# BRD8 – Bromo domain-containing protein in Gallus gallus

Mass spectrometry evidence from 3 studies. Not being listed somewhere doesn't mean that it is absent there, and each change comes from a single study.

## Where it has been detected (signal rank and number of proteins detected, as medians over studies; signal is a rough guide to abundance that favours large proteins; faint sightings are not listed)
• midbrain  #2100 of 5800 (1 study)
• bursa of Fabricius (Gallus gallus with Reticuloendotheliosis virus)  #3500 of 5600 (1 study)
• DT40 cells  #3800 of 6100 (1 study)